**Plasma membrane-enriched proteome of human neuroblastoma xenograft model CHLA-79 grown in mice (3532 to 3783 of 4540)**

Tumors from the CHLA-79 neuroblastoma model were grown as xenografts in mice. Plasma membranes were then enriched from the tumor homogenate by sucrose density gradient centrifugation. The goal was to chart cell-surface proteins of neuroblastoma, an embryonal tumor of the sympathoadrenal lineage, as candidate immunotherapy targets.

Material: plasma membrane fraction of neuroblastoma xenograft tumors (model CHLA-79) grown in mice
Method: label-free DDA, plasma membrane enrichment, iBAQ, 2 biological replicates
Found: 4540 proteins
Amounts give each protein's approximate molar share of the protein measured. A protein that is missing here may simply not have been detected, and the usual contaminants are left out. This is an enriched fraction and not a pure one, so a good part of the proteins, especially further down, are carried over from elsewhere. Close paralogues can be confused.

Gene,Protein name,Abundance (ppm),Found in,Usual location
LIG1,DNA ligase 1,4.7,2/2,nucleus
PPP1R3F,Protein phosphatase 1 regulatory subunit 3F,4.7,2/2,membrane
PLCB3,"1-phosphatidylinositol 4,5-bisphosphate phosphodiesterase beta-3",4.7,2/2,cytoplasm and membrane
SLC66A2,Solute carrier family 66 member 2,4.7,2/2,membrane
SLC35A3,UDP-N-acetylglucosamine transporter,4.7,1/2,Golgi
MTMR14,"Phosphatidylinositol-3,5-bisphosphate 3-phosphatase MTMR14",4.7,2/2,cytoplasm
RNPS1,RNA-binding protein with serine-rich domain 1,4.7,1/2,nucleus and cytoplasm
RPL7L1,Ribosomal protein uL30-like,4.7,1/2,
SHD,SH2 domain-containing adapter protein D,4.7,1/2,
BYSL,Bystin,4.7,2/2,cytoplasm and nucleus
TOM1L2,TOM1-like protein 2,4.7,1/2,
F2,Prothrombin,4.6,2/2,secreted and extracellular space
MACF1,"Microtubule-actin cross-linking factor 1, isoforms 1/2/3/4/5",4.6,2/2,cytoplasm and cytoskeleton
LRBA,Lipopolysaccharide-responsive and beige-like anchor protein,4.6,2/2,cell membrane and endoplasmic reticulum
RAB11FIP1,Rab11 family-interacting protein 1,4.6,1/2,recycling endosome and cytoplasmic vesicle
SUCLG2,"Succinate--CoA ligase [GDP-forming] subunit beta, mitochondrial",4.6,1/2,mitochondrion
MYO19,Unconventional myosin-XIX,4.6,2/2,mitochondrion and cytoplasm
ENTPD7,Ectonucleoside triphosphate diphosphohydrolase 7,4.6,2/2,cytoplasmic vesicle membrane
ITIH3,Inter-alpha-trypsin inhibitor heavy chain H3,4.6,1/2,secreted
DISP2,Protein dispatched homolog 2,4.6,2/2,membrane
CLSTN1,Calsyntenin-1,4.6,2/2,postsynaptic cell membrane and endoplasmic reticulum
COG7,Conserved oligomeric Golgi complex subunit 7,4.6,2/2,Golgi
CUL7,Cullin-7,4.5,2/2,cytoplasm and cytoskeleton
AP5Z1,AP-5 complex subunit zeta-1,4.5,2/2,cytoplasm and nucleus
PALS1,Protein PALS1,4.5,2/2,Golgi and cell membrane
BABAM2,BRISC and BRCA1-A complex member 2,4.5,1/2,cytoplasm and nucleus
CAND2,Cullin-associated NEDD8-dissociated protein 2,4.5,2/2,nucleus
TPGS1,Tubulin polyglutamylase complex subunit 1,4.5,1/2,cytoplasm and cytoskeleton
CYGB,Cytoglobin,4.5,1/2,cytoplasm and nucleus
NOS1AP,Carboxyl-terminal PDZ ligand of neuronal nitric oxide synthase protein,4.5,2/2,cell projection and filopodium
TMOD2,Tropomodulin-2,4.5,1/2,cytoplasm and cytoskeleton
FAM210B,"Protein FAM210B, mitochondrial",4.5,2/2,mitochondrion
CCER2,Coiled-coil domain-containing glutamate-rich protein 2,4.5,2/2,secreted
AHCYL2,Adenosylhomocysteinase 3,4.5,2/2,cytoplasm and microsome
UNC5B,Netrin receptor UNC5B,4.5,2/2,cell membrane and membrane raft
SLC2A8,"Solute carrier family 2, facilitated glucose transporter member 8",4.5,1/2,cell membrane and cytoplasmic vesicle membrane
MARCHF6,E3 ubiquitin-protein ligase MARCHF6,4.5,2/2,endoplasmic reticulum
MFSD9,Major facilitator superfamily domain-containing protein 9,4.4,2/2,membrane
MTNAP1,Mitochondrial nucleoid-associated protein 1,4.4,2/2,mitochondrion
VPS39,Vam6/Vps39-like protein,4.4,2/2,cytoplasm and lysosome
TKFC,Triokinase/FMN cyclase,4.4,2/2,
SKIC2,Superkiller complex protein 2,4.4,2/2,nucleus and cytoplasm
GPC4,Glypican-4,4.4,2/2,cell membrane and secreted
SNX7,Sorting nexin-7,4.4,2/2,early endosome membrane
PTX3,Pentraxin-related protein PTX3,4.4,2/2,secreted
PDIA5,Protein disulfide-isomerase A5,4.3,2/2,endoplasmic reticulum
MLF2,Myeloid leukemia factor 2,4.3,1/2,cytoplasm and nucleus
ACVR1B,Activin receptor type-1B,4.3,2/2,cell membrane
MYO18A,Unconventional myosin-XVIIIa,4.3,2/2,Golgi and cytoplasm
SPAST,Spastin,4.3,2/2,membrane and endoplasmic reticulum
ASAP1,"Arf-GAP with SH3 domain, ANK repeat and PH domain-containing protein 1",4.3,2/2,cytoplasm and membrane
THBS1,Thrombospondin-1,4.3,1/2,secreted and cell surface
BMS1,Ribosome biogenesis protein BMS1 homolog,4.3,2/2,nucleus and nucleolus
PRPF40A,Pre-mRNA-processing factor 40 homolog A,4.3,2/2,nucleus
PACSIN2,Protein kinase C and casein kinase substrate in neurons protein 2,4.3,1/2,cytoplasm and cytoskeleton
SIPA1L3,Signal-induced proliferation-associated 1-like protein 3,4.3,2/2,apical cell membrane
ATG5,Autophagy protein 5,4.3,1/2,cytoplasm and preautophagosomal structure membrane
TRAF2,TNF receptor-associated factor 2,4.3,1/2,cytoplasm
ORC4,Origin recognition complex subunit 4,4.3,2/2,nucleus
RIPK1,Receptor-interacting serine/threonine-protein kinase 1,4.3,1/2,cytoplasm and cell membrane
MPZ,Myelin protein P0,4.3,1/2,cell membrane and myelin membrane
HNRNPUL2,Heterogeneous nuclear ribonucleoprotein U-like protein 2,4.3,2/2,nucleus
UBR7,Putative E3 ubiquitin-protein ligase UBR7,4.3,2/2,
SEC24D,Protein transport protein Sec24D,4.3,2/2,cytoplasmic vesicle and copii-coated vesicle membrane
ATP2A1,Sarcoplasmic/endoplasmic reticulum calcium ATPase 1,4.2,1/2,endoplasmic reticulum and sarcoplasmic reticulum membrane
RRAGC,Ras-related GTP-binding protein C,4.2,1/2,cytoplasm and nucleus
SIK3,Serine/threonine-protein kinase SIK3,4.2,2/2,cytoplasm
PAAF1,Proteasomal ATPase-associated factor 1,4.2,1/2,
MCRIP1,Mapk-regulated corepressor-interacting protein 1,4.2,1/2,nucleus and cytoplasm
SPAG9,C-Jun-amino-terminal kinase-interacting protein 4,4.2,2/2,cytoplasm and perinuclear region
CLN6,Ceroid-lipofuscinosis neuronal protein 6,4.2,2/2,endoplasmic reticulum
CAMK2B,Calcium/calmodulin-dependent protein kinase type II subunit beta,4.2,2/2,cytoplasm and cytoskeleton
NELL2,Protein kinase C-binding protein NELL2,4.2,2/2,secreted
SPART,Spartin,4.2,2/2,cytoplasm and midbody
GALNT1,Polypeptide N-acetylgalactosaminyltransferase 1,4.2,1/2,Golgi and secreted
TAOK1,Serine/threonine-protein kinase TAO1,4.2,2/2,cytoplasm
SLC6A2,Sodium-dependent noradrenaline transporter,4.2,2/2,cell membrane and cell projection
MRPL45,Large ribosomal subunit protein mL45,4.2,1/2,mitochondrion
VPS41,Vacuolar protein sorting-associated protein 41 homolog,4.2,2/2,endosome membrane and late endosome membrane
EHHADH,Peroxisomal bifunctional enzyme,4.2,1/2,peroxisome
SLC25A40,Mitochondrial glutathione transporter SLC25A40,4.2,1/2,mitochondrion
DRG1,Developmentally-regulated GTP-binding protein 1,4.2,1/2,nucleus and cytoplasm
TOP2B,DNA topoisomerase 2-beta,4.2,2/2,nucleus and nucleolus
TMEM151A,Transmembrane protein 151A,4.2,2/2,endoplasmic reticulum and cell projection
XPO6,Exportin-6,4.2,2/2,nucleus and cytoplasm
BICD2,Protein bicaudal D homolog 2,4.2,2/2,Golgi and cytoplasm
CORO2A,Coronin-2A,4.2,1/2,
PIK3R4,Phosphoinositide 3-kinase regulatory subunit 4,4.1,2/2,late endosome and cytoplasmic vesicle
IRF2BP1,Interferon regulatory factor 2-binding protein 1,4.1,2/2,nucleus
CLASP2,CLIP-associating protein 2,4.1,2/2,cytoplasm and cytoskeleton
USP30,Ubiquitin carboxyl-terminal hydrolase 30,4.1,1/2,mitochondrion
CPNE2,Copine-2,4.1,1/2,cytoplasm and nucleus
EFR3A,Protein EFR3 homolog A,4.1,2/2,cell membrane and cytoplasm
IDE,Insulin-degrading enzyme,4.1,2/2,cytoplasm and cytosol
KCT2,Keratinocyte-associated transmembrane protein 2,4.1,2/2,membrane
UBE3C,Ubiquitin-protein ligase E3C,4.1,1/2,
MRPL46,Large ribosomal subunit protein mL46,4.1,1/2,mitochondrion
WDR6,tRNA (34-2'-O)-methyltransferase regulator WDR6,4.1,2/2,cytoplasm
FRYL,Protein furry homolog-like,4.1,2/2,
PTPN9,Tyrosine-protein phosphatase non-receptor type 9,4.1,2/2,cytoplasm
WASHC2A,WASH complex subunit 2A,4.1,2/2,early endosome membrane and cell membrane
RTCA,RNA 3'-terminal phosphate cyclase,4.1,2/2,nucleus and nucleoplasm
PDE3B,"cGMP-inhibited 3',5'-cyclic phosphodiesterase 3B",4.1,2/2,membrane
QTRT1,Queuine tRNA-ribosyltransferase catalytic subunit 1,4.1,1/2,cytoplasm and mitochondrion
GDAP2,Ganglioside-induced differentiation-associated protein 2,4.1,1/2,
LMNB2,Lamin-B2,4,2/2,nucleus
FGFR1,Fibroblast growth factor receptor 1,4,2/2,cell membrane and nucleus
TMEM214,Transmembrane protein 214,4,2/2,endoplasmic reticulum
PRIM1,DNA primase small subunit,4,1/2,
BDH1,"D-beta-hydroxybutyrate dehydrogenase, mitochondrial",4,1/2,mitochondrion
LTV1,Protein LTV1 homolog,4,2/2,cytoplasm
NF2,Merlin,4,1/2,cell projection and filopodium membrane
SMARCE1,SWI/SNF-related matrix-associated actin-dependent regulator of chromatin subfamily E member 1,4,2/2,nucleus
DIP2B,Disco-interacting protein 2 homolog B,4,2/2,cell projection and dendrite
TESC,Calcineurin B homologous protein 3,4,1/2,nucleus and cytoplasm
CLIC4,Chloride intracellular channel protein 4,4,2/2,cytoplasm and cytoskeleton
GUSB,Beta-glucuronidase,4,1/2,lysosome
ARHGEF11,Rho guanine nucleotide exchange factor 11,4,1/2,cytoplasm and membrane
MX2,Interferon-induced GTP-binding protein Mx2,4,2/2,cytoplasm and nucleus
CNOT10,CCR4-NOT transcription complex subunit 10,3.9,2/2,cytoplasm and nucleus
NDC1,Nucleoporin NDC1,3.9,1/2,nucleus and nuclear pore complex
PYM1,Partner of Y14 and mago,3.9,2/2,cytoplasm and nucleus
SF3B4,Splicing factor 3B subunit 4,3.9,1/2,nucleus
CCDC88A,Girdin,3.9,2/2,cell membrane and cytoplasm
SUCLG1,"Succinate--CoA ligase [ADP/GDP-forming] subunit alpha, mitochondrial",3.9,1/2,mitochondrion
POLR2G,DNA-directed RNA polymerase II subunit RPB7,3.9,1/2,nucleus
TMEM161A,Transmembrane protein 161A,3.9,2/2,membrane
CRK,Adapter molecule crk,3.8,2/2,cytoplasm and cell membrane
ERBIN,Erbin,3.8,2/2,cell junction and hemidesmosome
AKT1S1,Proline-rich AKT1 substrate 1,3.8,1/2,cytoplasm and cytosol
PWP1,Periodic tryptophan protein 1 homolog,3.8,2/2,nucleus and nucleolus
F8A1,40-kDa huntingtin-associated protein,3.8,1/2,cytoplasm and nucleus
SON,Protein SON,3.8,2/2,nucleus
MAT2B,Methionine adenosyltransferase 2 subunit beta,3.8,1/2,
FBXW9,F-box/WD repeat-containing protein 9,3.8,2/2,
PLS3,Plastin-3,3.8,2/2,cytoplasm
HDAC6,Protein deacetylase HDAC6,3.8,2/2,cytoplasm and cytoskeleton
BMPR2,Bone morphogenetic protein receptor type-2,3.8,2/2,cell membrane
HAUS3,HAUS augmin-like complex subunit 3,3.8,1/2,cytoplasm and cytoskeleton
POLR1D,DNA-directed RNA polymerases I and III subunit RPAC2,3.8,1/2,nucleus and nucleolus
OGFR,Opioid growth factor receptor,3.8,2/2,cytoplasm and nucleus
MADD,MAP kinase-activating death domain protein,3.8,2/2,cell membrane and cytoplasm
VCPIP1,Deubiquitinating protein VCPIP1,3.8,2/2,nucleus and cytoplasm
CEBPZ,CCAAT/enhancer-binding protein zeta,3.8,1/2,nucleus
AP3B1,AP-3 complex subunit beta-1,3.8,2/2,cytoplasmic vesicle and clathrin-coated vesicle membrane
ETFB,Electron transfer flavoprotein subunit beta,3.8,1/2,mitochondrion
PCDHGC3,Protocadherin gamma-C3,3.8,1/2,cell membrane
SLC12A6,Solute carrier family 12 member 6,3.7,2/2,cell membrane and basolateral cell membrane
GEMIN4,Gem-associated protein 4,3.7,2/2,cytoplasm and nucleus
TMEM260,Protein O-mannosyl-transferase TMEM260,3.7,1/2,endoplasmic reticulum and membrane
FN3K,Fructosamine-3-kinase,3.7,1/2,
CHMP3,Charged multivesicular body protein 3,3.7,1/2,cytoplasm and cytosol
NIF3L1,NIF3-like protein 1,3.7,2/2,cytoplasm and nucleus
EEA1,Early endosome antigen 1,3.7,2/2,cytoplasm and early endosome membrane
TTC27,Tetratricopeptide repeat protein 27,3.7,1/2,
NUCKS1,Nuclear ubiquitous casein and cyclin-dependent kinase substrate 1,3.7,1/2,nucleus and chromosome
INSR,Insulin receptor,3.7,2/2,cell membrane and late endosome
NCKAP5L,Nck-associated protein 5-like,3.7,2/2,cytoplasm and cytoskeleton
ASXL3,Putative Polycomb group protein ASXL3,3.7,1/2,nucleus
CDKN1C,Cyclin-dependent kinase inhibitor 1C,3.7,2/2,nucleus
RCOR2,REST corepressor 2,3.7,2/2,nucleus
RELL1,RELT-like protein 1,3.7,2/2,cell membrane
RPP30,Ribonuclease P protein subunit p30,3.7,2/2,nucleus and nucleolus
USP33,Ubiquitin carboxyl-terminal hydrolase 33,3.7,2/2,cytoplasm and perinuclear region
ADAR,Double-stranded RNA-specific adenosine deaminase,3.6,2/2,cytoplasm and nucleus
SLC23A2,Solute carrier family 23 member 2,3.6,1/2,cell membrane
AMIGO2,Amphoterin-induced protein 2,3.6,1/2,cell membrane and nucleus
RPTOR,Regulatory-associated protein of mTOR,3.6,2/2,lysosome and cytoplasm
FBXL18,F-box/LRR-repeat protein 18,3.6,2/2,
ST3GAL4,"CMP-N-acetylneuraminate-beta-galactosamide-alpha-2,3-sialyltransferase 4",3.6,2/2,Golgi and secreted
RICTOR,Rapamycin-insensitive companion of mTOR,3.6,2/2,cell membrane and endoplasmic reticulum
MAP3K3,Mitogen-activated protein kinase kinase kinase 3,3.6,2/2,
ARHGEF1,Rho guanine nucleotide exchange factor 1,3.6,2/2,cytoplasm and membrane
LMNA,Prelamin-A/C,3.6,2/2,nucleus and nucleoplasm
MPC2,Mitochondrial pyruvate carrier 2,3.6,1/2,mitochondrion
ITPRIPL1,"Inositol 1,4,5-trisphosphate receptor-interacting protein-like 1",3.6,1/2,cell membrane
PTCH1,Protein patched homolog 1,3.6,2/2,cell membrane
FIP1L1,Pre-mRNA 3'-end-processing factor FIP1,3.6,1/2,nucleus
FYCO1,FYVE and coiled-coil domain-containing protein 1,3.6,1/2,cytoplasmic vesicle and autophagosome
PRKD2,Serine/threonine-protein kinase D2,3.6,2/2,cytoplasm and cell membrane
ADAM9,Disintegrin and metalloproteinase domain-containing protein 9,3.5,2/2,cell membrane and secreted
TMEM87B,Transmembrane protein 87B,3.5,2/2,Golgi
PI4KA,Phosphatidylinositol 4-kinase alpha,3.5,2/2,cytoplasm and cell membrane
ATP5IF1,"ATPase inhibitor, mitochondrial",3.5,2/2,mitochondrion
NIBAN2,Protein Niban 2,3.5,2/2,cytoplasm and cytosol
GNB5,Guanine nucleotide-binding protein subunit beta-5,3.5,1/2,membrane
DAB2,Disabled homolog 2,3.5,2/2,cytoplasm and cytoplasmic vesicle
HIBADH,"3-hydroxyisobutyrate dehydrogenase, mitochondrial",3.5,1/2,mitochondrion
ZMYM2,Zinc finger MYM-type protein 2,3.5,2/2,nucleus
FRMD5,FERM domain-containing protein 5,3.5,2/2,membrane and cell junction
TANGO6,Transport and Golgi organization protein 6 homolog,3.5,2/2,membrane
VPS13A,Intermembrane lipid transfer protein VPS13A,3.5,2/2,mitochondrion and endoplasmic reticulum
HLA-C,"HLA class I histocompatibility antigen, C alpha chain",3.5,1/2,cell membrane and endoplasmic reticulum
TAF6L,TAF6-like RNA polymerase II p300/CBP-associated factor-associated factor 65 kDa subunit 6L,3.5,2/2,nucleus
SLC35A1,CMP-sialic acid transporter,3.5,2/2,Golgi
ASPSCR1,Tether containing UBX domain for GLUT4,3.5,2/2,endomembrane system and endoplasmic reticulum
TTC1,Tetratricopeptide repeat protein 1,3.5,2/2,
STK38,Serine/threonine-protein kinase 38,3.5,1/2,nucleus and cytoplasm
P2RX4,P2X purinoceptor 4,3.5,1/2,cell membrane and lysosome
GSN,Gelsolin,3.5,2/2,cytoplasm and cytoskeleton
SLC44A2,Choline transporter-like protein 2,3.5,2/2,cell membrane and mitochondrion
IRAK1,Interleukin-1 receptor-associated kinase 1,3.5,1/2,cytoplasm and nucleus
MAPK8,Mitogen-activated protein kinase 8,3.4,2/2,cytoplasm and nucleus
SYVN1,E3 ubiquitin-protein ligase synoviolin,3.4,2/2,endoplasmic reticulum
LRCH2,Leucine-rich repeat and calponin homology domain-containing protein 2,3.4,1/2,
KIF3A,Kinesin-like protein KIF3A,3.4,2/2,cytoplasm and cytoskeleton
COG4,Conserved oligomeric Golgi complex subunit 4,3.4,2/2,cytoplasm and cytosol
HAGH,"Hydroxyacylglutathione hydrolase, mitochondrial",3.4,2/2,mitochondrion and cytoplasm
VCAM1,Vascular cell adhesion protein 1,3.4,1/2,cell membrane and secreted
NDUFAF1,"Complex I intermediate-associated protein 30, mitochondrial",3.4,1/2,mitochondrion
EOGT,EGF domain-specific O-linked N-acetylglucosamine transferase,3.4,1/2,endoplasmic reticulum
CLMN,Calmin,3.4,1/2,membrane
PCDHB5,Protocadherin beta-5,3.4,2/2,cell membrane
AGPAT3,1-acyl-sn-glycerol-3-phosphate acyltransferase gamma,3.4,2/2,endoplasmic reticulum and nucleus
DLST,"Dihydrolipoyllysine-residue succinyltransferase component of 2-oxoglutarate dehydrogenase complex, mitochondrial",3.4,1/2,mitochondrion and nucleus
CD44,CD44 antigen,3.4,1/2,cell membrane and cell projection
ASTN2,Astrotactin-2,3.3,2/2,membrane and perikaryon
USP12,Ubiquitin carboxyl-terminal hydrolase 12,3.3,2/2,nucleus and cytoplasm
PHF6,PHD finger protein 6,3.3,2/2,nucleus and nucleolus
NUMBL,Numb-like protein,3.3,2/2,cytoplasm
TPM2,Tropomyosin beta chain,3.3,1/2,cytoplasm and cytoskeleton
MIOS,GATOR2 complex protein MIOS,3.3,2/2,lysosome
SLC25A25,Mitochondrial adenyl nucleotide antiporter SLC25A25,3.3,2/2,mitochondrion
SNRPB2,U2 small nuclear ribonucleoprotein B'',3.3,1/2,nucleus
OPRD1,Delta-type opioid receptor,3.3,1/2,cell membrane
TAF6,Transcription initiation factor TFIID subunit 6,3.3,1/2,nucleus
CCM2,Cerebral cavernous malformations 2 protein,3.3,2/2,cytoplasm
KCNJ8,ATP-sensitive inward rectifier potassium channel 8,3.3,1/2,membrane
FN1,Fibronectin,3.3,2/2,secreted and extracellular space
DENND10,DENN domain-containing protein 10,3.2,1/2,late endosome
NUP98,Nuclear pore complex protein Nup98-Nup96,3.2,2/2,nucleus and nuclear pore complex
MARK3,MAP/microtubule affinity-regulating kinase 3,3.2,2/2,cell membrane and cell projection
BBS1,BBSome complex member BBS1,3.2,2/2,cell projection and cilium membrane
ST3GAL2,"CMP-N-acetylneuraminate-beta-galactosamide-alpha-2,3-sialyltransferase 2",3.2,1/2,Golgi and secreted
TBC1D7,TBC1 domain family member 7,3.2,2/2,lysosome and cytoplasmic vesicle
DAAM1,Disheveled-associated activator of morphogenesis 1,3.2,1/2,cytoplasm and cytoskeleton
ARSB,Arylsulfatase B,3.2,2/2,lysosome and cell surface
CDK2,Cyclin-dependent kinase 2,3.2,1/2,cytoplasm and cytoskeleton
FAM91A1,Protein FAM91A1,3.2,2/2,Golgi and cytoplasmic vesicle
NEDD4L,E3 ubiquitin-protein ligase NEDD4-like,3.2,2/2,cytoplasm and Golgi
MYD88,Myeloid differentiation primary response protein MyD88,3.2,1/2,cytoplasm and nucleus
ADCY9,Adenylate cyclase type 9,3.2,1/2,cell membrane
SCYL1,N-terminal kinase-like protein,3.2,1/2,cytoplasm and cytoskeleton
NELFE,Negative elongation factor E,3.2,2/2,nucleus and chromosome
SNX30,Sorting nexin-30,3.2,2/2,early endosome membrane
NFASC,Neurofascin,3.2,1/2,cell membrane and cell junction
POLD1,DNA polymerase delta catalytic subunit,3.2,2/2,nucleus
SLC39A1,Zinc transporter ZIP1,3.2,1/2,cell membrane and endoplasmic reticulum
SPR,Sepiapterin reductase,3.1,1/2,cytoplasm
HNRNPH3,Heterogeneous nuclear ribonucleoprotein H3,3.1,1/2,nucleus
TBCEL,Tubulin-specific chaperone cofactor E-like protein,3.1,1/2,cytoplasm and cytoskeleton
TIA1,Cytotoxic granule associated RNA binding protein TIA1,3.1,2/2,nucleus and cytoplasm